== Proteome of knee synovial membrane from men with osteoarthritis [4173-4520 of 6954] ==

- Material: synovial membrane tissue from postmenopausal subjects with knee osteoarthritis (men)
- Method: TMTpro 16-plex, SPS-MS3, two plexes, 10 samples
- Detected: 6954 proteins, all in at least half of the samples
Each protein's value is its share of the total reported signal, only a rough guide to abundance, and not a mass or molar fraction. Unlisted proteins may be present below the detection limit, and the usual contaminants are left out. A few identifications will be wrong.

- SNW domain-containing protein 1 (SNW1); 25 ppm
- Ubiquitin carboxyl-terminal hydrolase isozyme L3 (UCHL3); 25 ppm
- Nuclear valosin-containing protein-like (NVL); 25 ppm
- Polyhomeotic-like protein 3 (PHC3); 25 ppm
- Golgi phosphoprotein 3 (GOLPH3); 25 ppm
- Collagen alpha-3(V) chain (COL5A3); 25 ppm
- Synaptopodin (SYNPO); 25 ppm
- WD repeat domain phosphoinositide-interacting protein 4 (WDR45); 25 ppm
- Zinc finger MYM-type protein 2 (ZMYM2); 25 ppm
- C1GALT1-specific chaperone 1 (C1GALT1C1); 25 ppm
- WD repeat, SAM and U-box domain-containing protein 1 (WDSUB1); 24 ppm
- Hepatocyte growth factor-like protein (MST1); 24 ppm
- Cell surface hyaluronidase CEMIP2 (CEMIP2); 24 ppm
- Core-binding factor subunit beta (CBFB); 24 ppm
- Transmembrane protein 209 (TMEM209); 24 ppm
- Tetraspanin-14 (TSPAN14); 24 ppm
- Syntaxin-binding protein 5 (STXBP5); 24 ppm
- Optic atrophy 3 protein (OPA3); 24 ppm
- DNA-directed RNA polymerase III subunit RPC5 (POLR3E); 24 ppm
- Dymeclin (DYM); 24 ppm
- Adipose-secreted signaling protein (ADISSP); 24 ppm
- Centrosome-associated protein CEP250 (CEP250); 24 ppm
- Small ribosomal subunit protein mS26 (MRPS26); 24 ppm
- Glutathione peroxidase 7 (GPX7); 24 ppm
- N(6)-adenosine-methyltransferase non-catalytic subunit METTL14 (METTL14); 24 ppm
- Protein arginine methyltransferase NDUFAF7, mitochondrial (NDUFAF7); 24 ppm
- Large ribosomal subunit protein uL15m (MRPL15); 24 ppm
- Ubiquitin-conjugating enzyme E2 J1 (UBE2J1); 24 ppm
- MICAL-like protein 1 (MICALL1); 24 ppm
- 5'-AMP-activated protein kinase subunit beta-2 (PRKAB2); 24 ppm
- Pre-mRNA 3'-end-processing factor FIP1 (FIP1L1); 24 ppm
- Cytochrome c oxidase assembly protein COX19 (COX19); 24 ppm
- ATPase MORC2 (MORC2); 24 ppm
- Nuclear factor of activated T-cells, cytoplasmic 2 (NFATC2); 24 ppm
- Serine/threonine-protein phosphatase 4 regulatory subunit 3A (PPP4R3A); 24 ppm
- MYND-type zinc finger-containing chromatin reader ZMYND8 (ZMYND8); 24 ppm
- DNA-directed RNA polymerases I, II, and III subunit RPABC1 (POLR2E); 24 ppm
- Thrombomodulin (THBD); 24 ppm
- Monocarboxylate transporter 4 (SLC16A3); 24 ppm
- Acetyl-coenzyme A transporter 1 (SLC33A1); 24 ppm
- Glucose-fructose oxidoreductase domain-containing protein 2 (GFOD2); 24 ppm
- Protein FAM50A (FAM50A); 24 ppm
- Protein MIS12 homolog (MIS12); 24 ppm
- Protein-L-isoaspartate O-methyltransferase domain-containing protein 1 (PCMTD1); 24 ppm
- Serine/threonine-protein kinase Nek7 (NEK7); 24 ppm
- Guanine nucleotide-binding protein subunit beta-4 (GNB4); 24 ppm
- DENN domain-containing protein 1A (DENND1A); 24 ppm
- Transcription factor Sp3 (SP3); 24 ppm
- HLA class II histocompatibility antigen, DP beta 1 chain (HLA-DPB1); 24 ppm
- AT-rich interactive domain-containing protein 1B (ARID1B); 24 ppm
- Serine/threonine-protein phosphatase 2A 56 kDa regulatory subunit beta isoform (PPP2R5B); 24 ppm
- Proliferation marker protein Ki-67 (MKI67); 24 ppm
- Sterile alpha motif domain-containing protein 9 (SAMD9); 24 ppm
- Trinucleotide repeat-containing gene 6B protein (TNRC6B); 24 ppm
- Vesicle transport protein SFT2B (SFT2D2); 24 ppm
- UBX domain-containing protein 7 (UBXN7); 24 ppm
- H(+)/Cl(-) exchange transporter 7 (CLCN7); 24 ppm
- Mevalonate kinase (MVK); 24 ppm
- Trophoblast glycoprotein (TPBG); 24 ppm
- Serine/threonine-protein phosphatase 4 catalytic subunit (PPP4C); 24 ppm
- Myocardin-related transcription factor B (MRTFB); 24 ppm
- Proline-rich protein 14 (PRR14); 24 ppm
- E3 ubiquitin-protein ligase TRIM32 (TRIM32); 24 ppm
- Fas apoptotic inhibitory molecule 1 (FAIM); 24 ppm
- DNA mismatch repair protein Msh3 (MSH3); 24 ppm
- Sequestosome-1 (SQSTM1); 24 ppm
- Origin recognition complex subunit 5 (ORC5); 24 ppm
- Very-long-chain (3R)-3-hydroxyacyl-CoA dehydratase 3 (HACD3); 24 ppm
- Two pore channel protein 1 (TPCN1); 24 ppm
- Transmembrane protein 70, mitochondrial (TMEM70); 24 ppm
- Protein SDA1 homolog (SDAD1); 24 ppm
- Serine/arginine-rich splicing factor 10 (SRSF10); 24 ppm
- UPF0598 protein C8orf82 (C8orf82); 24 ppm
- Citron Rho-interacting kinase (CIT); 24 ppm
- Nucleotide exchange factor SIL1 (SIL1); 24 ppm
- Endoribonuclease Dicer (DICER1); 24 ppm
- Carbonic anhydrase 13 (CA13); 24 ppm
- Serine/arginine-rich splicing factor 7 (SRSF7); 24 ppm
- Large ribosomal subunit protein mL65 (MRPS30); 24 ppm
- RING finger protein unkempt homolog (UNK); 24 ppm
- Translation machinery-associated protein 16 (TMA16); 24 ppm
- ER degradation-enhancing alpha-mannosidase-like protein 3 (EDEM3); 24 ppm
- Insulin-like growth factor-binding protein 4 (IGFBP4); 24 ppm
- Vacuolar protein-sorting-associated protein 25 (VPS25); 24 ppm
- Zinc finger protein 347 (ZNF347); 24 ppm
- Semaphorin-3C (SEMA3C); 24 ppm
- Regulator of nonsense transcripts 3B (UPF3B); 24 ppm
- Activin receptor type-1 (ACVR1); 24 ppm
- Ubiquitin-associated protein 1 (UBAP1); 23 ppm
- Serine incorporator 3 (SERINC3); 23 ppm
- Death-associated protein 1 (DAP); 23 ppm
- Peroxisomal acyl-coenzyme A oxidase 3 (ACOX3); 23 ppm
- Proto-oncogene tyrosine-protein kinase Src (SRC); 23 ppm
- Glycosyltransferase 8 domain-containing protein 1 (GLT8D1); 23 ppm
- ATP-dependent RNA helicase DDX19A (DDX19A); 23 ppm
- Ubiquitin carboxyl-terminal hydrolase 40 (USP40); 23 ppm
- Phosphatidylcholine transfer protein (PCTP); 23 ppm
- Mixed lineage kinase domain-like protein (MLKL); 23 ppm
- tRNA (uracil-5-)-methyltransferase homolog A (TRMT2A); 23 ppm
- Mitochondrial nicotinamide adenine dinucleotide transporter SLC25A51 (SLC25A51); 23 ppm
- Immunoglobulin heavy variable 3/OR16-9 (non-functional) (IGHV3OR16-9); 23 ppm
- Rho guanine nucleotide exchange factor 7 (ARHGEF7); 23 ppm
- SWI/SNF-related matrix-associated actin-dependent regulator of chromatin subfamily B member 1 (SMARCB1); 23 ppm
- NADH dehydrogenase [ubiquinone] iron-sulfur protein 5 (NDUFS5); 23 ppm
- 1-phosphatidylinositol 4,5-bisphosphate phosphodiesterase beta-2 (PLCB2); 23 ppm
- Tumor necrosis factor receptor superfamily member 3 (LTBR); 23 ppm
- DnaJ homolog subfamily B member 14 (DNAJB14); 23 ppm
- Ubiquitin-like protein 5 (UBL5); 23 ppm
- Integrator complex subunit 8 (INTS8); 23 ppm
- Plexin domain-containing protein 1 (PLXDC1); 23 ppm
- Maleylacetoacetate isomerase (GSTZ1); 23 ppm
- Mitochondrial import receptor subunit TOM34 (TOMM34); 23 ppm
- Ribosomal protein S6 kinase alpha-4 (RPS6KA4); 23 ppm
- Mitochondrial import inner membrane translocase subunit TIM14 (DNAJC19); 23 ppm
- Methylosome subunit pICln (CLNS1A); 23 ppm
- Cytohesin-3 (CYTH3); 23 ppm
- DCN1-like protein 3 (DCUN1D3); 23 ppm
- Protein DOP1A (DOP1A); 23 ppm
- Microtubule-associated tumor suppressor 1 (MTUS1); 23 ppm
- La-related protein 4B (LARP4B); 23 ppm
- Mitochondrial fission factor (MFF); 23 ppm
- 11-beta-hydroxysteroid dehydrogenase 1 (HSD11B1); 23 ppm
- Phytanoyl-CoA dioxygenase, peroxisomal (PHYH); 23 ppm
- Coagulation factor X (F10); 23 ppm
- Guanylate cyclase soluble subunit beta-1 (GUCY1B1); 23 ppm
- Protein YIPF4 (YIPF4); 23 ppm
- Zinc transporter ZIP10 (SLC39A10); 23 ppm
- Dual specificity mitogen-activated protein kinase kinase 2 (MAP2K2); 23 ppm
- Protein RUFY3 (RUFY3); 23 ppm
- F-BAR and double SH3 domains protein 1 (FCHSD1); 23 ppm
- Kelch repeat and BTB domain-containing protein 11 (KBTBD11); 23 ppm
- Protein argonaute-3 (AGO3); 23 ppm
- Nuclear envelope integral membrane protein 1 (NEMP1); 23 ppm
- Phosducin-like protein 3 (PDCL3); 23 ppm
- G protein-coupled receptor kinase 5 (GRK5); 23 ppm
- Paired amphipathic helix protein Sin3b (SIN3B); 23 ppm
- Coiled-coil domain-containing protein 102A (CCDC102A); 23 ppm
- Alpha-1-syntrophin (SNTA1); 23 ppm
- Adenosine 5'-monophosphoramidase HINT2 (HINT2); 23 ppm
- FLYWCH family member 2 (FLYWCH2); 23 ppm
- Pumilio homolog 2 (PUM2); 23 ppm
- Large ribosomal subunit protein eL37 (RPL37); 23 ppm
- Cysteine-rich protein 1 (CRIP1); 23 ppm
- Retinoic acid receptor responder protein 2 (RARRES2); 23 ppm
- Phosphatidylinositol 5-phosphate 4-kinase type-2 alpha (PIP4K2A); 23 ppm
- Mitogen-activated protein kinase kinase kinase 5 (MAP3K5); 23 ppm
- Metalloreductase STEAP3 (STEAP3); 23 ppm
- Immunoglobulin heavy variable 3-49 (IGHV3-49); 23 ppm
- Golgi SNAP receptor complex member 1 (GOSR1); 23 ppm
- SRSF protein kinase 2 (SRPK2); 23 ppm
- Mitogen-activated protein kinase kinase kinase kinase 1 (MAP4K1); 23 ppm
- MIF4G domain-containing protein (MIF4GD); 23 ppm
- ASNSD1 upstream open reading frame protein (ASDURF); 23 ppm
- Coiled-coil domain-containing protein 80 (CCDC80); 23 ppm
- Transmembrane protein 106B (TMEM106B); 23 ppm
- Endoplasmic reticulum-Golgi intermediate compartment protein 2 (ERGIC2); 23 ppm
- DNA replication licensing factor MCM7 (MCM7); 23 ppm
- Protein GPR108 (GPR108); 23 ppm
- Ras-related and estrogen-regulated growth inhibitor (RERG); 23 ppm
- Misshapen-like kinase 1 (MINK1); 22 ppm
- Cell adhesion molecule 3 (CADM3); 22 ppm
- Rab9 effector protein with kelch motifs (RABEPK); 22 ppm
- Cleavage and polyadenylation specificity factor subunit 4 (CPSF4); 22 ppm
- Starch-binding domain-containing protein 1 (STBD1); 22 ppm
- Translocating chain-associated membrane protein 2 (TRAM2); 22 ppm
- MARVEL domain-containing protein 1 (MARVELD1); 22 ppm
- Receptor-type tyrosine-protein phosphatase eta (PTPRJ); 22 ppm
- Histone acetyltransferase KAT7 (KAT7); 22 ppm
- WD repeat-containing protein 47 (WDR47); 22 ppm
- Putative GTP-binding protein 6 (GTPBP6); 22 ppm
- Cell growth regulator with EF hand domain protein 1 (CGREF1); 22 ppm
- Methylosome protein WDR77 (WDR77); 22 ppm
- Zinc finger CCHC domain-containing protein 8 (ZCCHC8); 22 ppm
- Ras-related protein Rab-24 (RAB24); 22 ppm
- Mitochondrial enolase superfamily member 1 (ENOSF1); 22 ppm
- General transcription and DNA repair factor IIH helicase subunit XPD (ERCC2); 22 ppm
- Collagen triple helix repeat-containing protein 1 (CTHRC1); 22 ppm
- Haloacid dehalogenase-like hydrolase domain-containing protein 2 (HDHD2); 22 ppm
- Pre-mRNA-processing factor 39 (PRPF39); 22 ppm
- RNA polymerase II-associated factor 1 homolog (PAF1); 22 ppm
- GDP-L-fucose synthase (GFUS); 22 ppm
- Cx9C motif-containing protein 4 (CMC4); 22 ppm
- MTOR-associated protein MEAK7 (MEAK7); 22 ppm
- Beta-parvin (PARVB); 22 ppm
- Enoyl-CoA hydratase domain-containing protein 3, mitochondrial (ECHDC3); 22 ppm
- Adenosine 3'-phospho 5'-phosphosulfate transporter 1 (SLC35B2); 22 ppm
- D-dopachrome decarboxylase-like protein (DDTL); 22 ppm
- ATP-dependent RNA helicase DDX39A (DDX39A); 22 ppm
- Malonyl-CoA-acyl carrier protein transacylase, mitochondrial (MCAT); 22 ppm
- Aprataxin (APTX); 22 ppm
- Integrin alpha-11 (ITGA11); 22 ppm
- Nuclease EXOG, mitochondrial (EXOG); 22 ppm
- Large ribosomal subunit protein mL43 (MRPL43); 22 ppm
- BLOC-1-related complex subunit 5 (BORCS5); 22 ppm
- Beta-mannosidase (MANBA); 22 ppm
- Vacuolar fusion protein MON1 homolog B (MON1B); 22 ppm
- Proteasome activator complex subunit 4 (PSME4); 22 ppm
- Eukaryotic translation initiation factor 1A, Y-chromosomal (EIF1AY); 22 ppm
- Thioredoxin-related transmembrane protein 2 (TMX2); 22 ppm
- Myotubularin (MTM1); 22 ppm
- Large ribosomal subunit protein uL2m (MRPL2); 22 ppm
- Probable tRNA(His) guanylyltransferase (THG1L); 22 ppm
- Exosome complex component RRP45 (EXOSC9); 22 ppm
- Phytanoyl-CoA dioxygenase domain-containing protein 1 (PHYHD1); 22 ppm
- Pseudouridylate synthase TRUB1 (TRUB1); 22 ppm
- Oxysterol-binding protein-related protein 3 (OSBPL3); 22 ppm
- Cocaine esterase (CES2); 22 ppm
- V-type proton ATPase subunit S1 (ATP6AP1); 22 ppm
- EGF-like repeat and discoidin I-like domain-containing protein 3 (EDIL3); 22 ppm
- Phospholipase DDHD1 (DDHD1); 22 ppm
- Caspase recruitment domain-containing protein 8 (CARD8); 22 ppm
- P2X purinoceptor 4 (P2RX4); 22 ppm
- Arylsulfatase D (ARSD); 22 ppm
- PDZ domain-containing protein GIPC1 (GIPC1); 22 ppm
- Pre-mRNA-processing factor 17 (CDC40); 22 ppm
- Synaptojanin-2 (SYNJ2); 22 ppm
- Transcriptional repressor p66-alpha (GATAD2A); 22 ppm
- Biogenesis of lysosome-related organelles complex 1 subunit 3 (BLOC1S3); 22 ppm
- Large ribosomal subunit protein uL4m (MRPL4); 22 ppm
- Phenazine biosynthesis-like domain-containing protein (PBLD); 22 ppm
- SLAM family member 5 (CD84); 22 ppm
- Regulator of nonsense transcripts 2 (UPF2); 22 ppm
- Four and a half LIM domains protein 3 (FHL3); 22 ppm
- Probable arginine--tRNA ligase, mitochondrial (RARS2); 22 ppm
- Death-associated protein kinase 1 (DAPK1); 22 ppm
- Plexin-C1 (PLXNC1); 22 ppm
- Replication termination factor 2 (RTF2); 22 ppm
- Hyccin (HYCC1); 22 ppm
- Lysosomal phospholipase A and acyltransferase (PLA2G15); 22 ppm
- Tripartite motif-containing protein 2 (TRIM2); 22 ppm
- Eukaryotic translation initiation factor 4E transporter (EIF4ENIF1); 22 ppm
- Retinal dehydrogenase 2 (ALDH1A2); 22 ppm
- Tumor necrosis factor receptor superfamily member 5 (CD40); 22 ppm
- Protein disulfide isomerase CRELD2 (CRELD2); 22 ppm
- Numb-like protein (NUMBL); 22 ppm
- Glutathione S-transferase Mu 5 (GSTM5); 22 ppm
- Carbohydrate sulfotransferase 2 (CHST2); 22 ppm
- Ena/VASP-like protein (EVL); 22 ppm
- Protein TASOR (TASOR); 21 ppm
- Dynein light chain 1, cytoplasmic (DYNLL1); 21 ppm
- Anaphase-promoting complex subunit 1 (ANAPC1); 21 ppm
- Integrator complex subunit 10 (INTS10); 21 ppm
- mRNA (2'-O-methyladenosine-N(6)-)-methyltransferase (PCIF1); 21 ppm
- High affinity immunoglobulin epsilon receptor subunit gamma (FCER1G); 21 ppm
- Thioredoxin-like protein 4A (TXNL4A); 21 ppm
- Nucleoporin p58/p45 (NUP58); 21 ppm
- Uncharacterized protein C11orf96 (C11orf96); 21 ppm
- COP9 signalosome complex subunit 7b (COPS7B); 21 ppm
- Lymphocyte cytosolic protein 2 (LCP2); 21 ppm
- Myosin regulatory light polypeptide 9 (MYL9); 21 ppm
- NAD(P)H oxidoreductase RTN4IP1, mitochondrial (RTN4IP1); 21 ppm
- Proteasome assembly chaperone 3 (PSMG3); 21 ppm
- Ral guanine nucleotide dissociation stimulator-like 1 (RGL1); 21 ppm
- Anaphase-promoting complex subunit 5 (ANAPC5); 21 ppm
- Serine/threonine-protein phosphatase 6 regulatory subunit 2 (PPP6R2); 21 ppm
- Probable ATP-dependent RNA helicase DDX10 (DDX10); 21 ppm
- Protein DOP1B (DOP1B); 21 ppm
- Protein MTSS 1 (MTSS1); 21 ppm
- Transforming acidic coiled-coil-containing protein 2 (TACC2); 21 ppm
- BSD domain-containing protein 1 (BSDC1); 21 ppm
- GMP reductase 1 (GMPR); 21 ppm
- Probable non-functional immunoglobulin heavy variable 3-35 (IGHV3-35); 21 ppm
- Calmodulin-regulated spectrin-associated protein 1 (CAMSAP1); 21 ppm
- Mediator of RNA polymerase II transcription subunit 8 (MED8); 21 ppm
- Nucleolar protein 9 (NOP9); 21 ppm
- Intraflagellar transport protein 172 homolog (IFT172); 21 ppm
- Forkhead box protein K1 (FOXK1); 21 ppm
- Arf-GAP with GTPase, ANK repeat and PH domain-containing protein 3 (AGAP3); 21 ppm
- Hydroxymethylglutaryl-CoA synthase, cytoplasmic (HMGCS1); 21 ppm
- Methylenetetrahydrofolate reductase (NADPH) (MTHFR); 21 ppm
- Polypeptide N-acetylgalactosaminyltransferase 10 (GALNT10); 21 ppm
- Deoxyribonuclease-2-alpha (DNASE2); 21 ppm
- BRISC and BRCA1-A complex member 2 (BABAM2); 21 ppm
- Protein GPR107 (GPR107); 21 ppm
- E3 ubiquitin-protein ligase CBL (CBL); 21 ppm
- Prenylcysteine oxidase 1-like (PCYOX1L); 21 ppm
- Serine/arginine-rich splicing factor 11 (SRSF11); 21 ppm
- Nucleolar protein 14 (NOP14); 21 ppm
- Helicase-like transcription factor (HLTF); 21 ppm
- Alpha-1,3/1,6-mannosyltransferase ALG2 (ALG2); 21 ppm
- Non-receptor tyrosine-protein kinase TYK2 (TYK2); 21 ppm
- Phosphatidylserine lipase ABHD16A (ABHD16A); 21 ppm
- Ubiquinol-cytochrome c reductase complex assembly factor 2 (UQCC2); 21 ppm
- Mediator of RNA polymerase II transcription subunit 14 (MED14); 21 ppm
- Galectin-9 (LGALS9); 21 ppm
- General transcription and DNA repair factor IIH helicase/translocase subunit XPB (ERCC3); 21 ppm
- Selenoprotein M (SELENOM); 21 ppm
- Transcription factor COE1 (EBF1); 21 ppm
- Thiosulfate sulfurtransferase (TST); 21 ppm
- Protein virilizer homolog (VIRMA); 21 ppm
- Sodium/hydrogen exchanger 6 (SLC9A6); 21 ppm
- Selenide, water dikinase 1 (SEPHS1); 21 ppm
- Peptidyl-tRNA hydrolase 2, mitochondrial (PTRH2); 21 ppm
- Apolipoprotein L3 (APOL3); 21 ppm
- Zinc finger protein 800 (ZNF800); 21 ppm
- Abscission/NoCut checkpoint regulator (ZFYVE19); 21 ppm
- L-2-hydroxyglutarate dehydrogenase, mitochondrial (L2HGDH); 21 ppm
- ATP-binding cassette sub-family B member 10, mitochondrial (ABCB10); 21 ppm
- NAD(+) hydrolase SARM1 (SARM1); 21 ppm
- Serine/threonine-protein phosphatase 1 regulatory subunit 10 (PPP1R10); 21 ppm
- Inactive glycosyltransferase 25 family member 3 (CERCAM); 21 ppm
- Lysosomal acid lipase/cholesteryl ester hydrolase (LIPA); 21 ppm
- Ubiquitin-like protein 3 (UBL3); 21 ppm
- Vacuolar protein sorting-associated protein 28 homolog (VPS28); 21 ppm
- Extracellular sulfatase Sulf-1 (SULF1); 20 ppm
- Low density lipoprotein receptor adapter protein 1 (LDLRAP1); 20 ppm
- Chronophin (PDXP); 20 ppm
- Allograft inflammatory factor 1-like (AIF1L); 20 ppm
- C5a anaphylatoxin chemotactic receptor 1 (C5AR1); 20 ppm
- Valine--tRNA ligase, mitochondrial (VARS2); 20 ppm
- Protein CMSS1 (CMSS1); 20 ppm
- Derlin-1 (DERL1); 20 ppm
- Guanine nucleotide exchange factor VAV3 (VAV3); 20 ppm
- GTPase NRas (NRAS); 20 ppm
- Asparagine synthetase [glutamine-hydrolyzing] (ASNS); 20 ppm
- Cleavage stimulation factor subunit 1 (CSTF1); 20 ppm
- Bone marrow stromal antigen 2 (BST2); 20 ppm
- cAMP-dependent protein kinase catalytic subunit beta (PRKACB); 20 ppm
- Cytochrome c oxidase subunit 6B1 (COX6B1); 20 ppm
- Secretory carrier-associated membrane protein 2 (SCAMP2); 20 ppm
- ER membrane protein complex subunit 4 (EMC4); 20 ppm
- Autotaxin (ENPP2); 20 ppm
- Zinc finger transcription factor Trps1 (TRPS1); 20 ppm
- Adrenodoxin, mitochondrial (FDX1); 20 ppm
- THO complex subunit 6 (THOC6); 20 ppm
- Ribose-phosphate pyrophosphokinase 2 (PRPS2); 20 ppm
- Hypoxia-inducible factor 1-alpha inhibitor (HIF1AN); 20 ppm
- Solute carrier organic anion transporter family member 2B1 (SLCO2B1); 20 ppm
- Small ribosomal subunit protein uS12m (MRPS12); 20 ppm
- N-acetylglucosamine-6-phosphate deacetylase (AMDHD2); 20 ppm
- Mitogen-activated protein kinase 9 (MAPK9); 20 ppm
- Stearoyl-CoA desaturase (SCD); 20 ppm
- Nicotinate-nucleotide pyrophosphorylase [carboxylating] (QPRT); 20 ppm
- Large ribosomal subunit protein mL53 (MRPL53); 20 ppm
- Tetratricopeptide repeat protein 7B (TTC7B); 20 ppm
- Vesicle-associated membrane protein 5 (VAMP5); 20 ppm
- Phosphatidylserine decarboxylase proenzyme, mitochondrial (PISD); 20 ppm
- Protoporphyrinogen oxidase (PPOX); 20 ppm
- Complement factor H-related protein 3 (CFHR3); 20 ppm
- L-fucose kinase (FCSK); 20 ppm
- Dual specificity protein phosphatase 23 (DUSP23); 20 ppm
- Long-chain fatty acid transport protein 4 (SLC27A4); 20 ppm
- L-aminoadipate-semialdehyde dehydrogenase-phosphopantetheinyl transferase (AASDHPPT); 20 ppm
- ABI gene family member 3 (ABI3); 20 ppm
- Tyrosine-protein kinase HCK (HCK); 20 ppm
- Reticulophagy regulator 2 (RETREG2); 20 ppm
- Coiled-coil domain-containing protein 88B (CCDC88B); 20 ppm
- Protein S100-A3 (S100A3); 20 ppm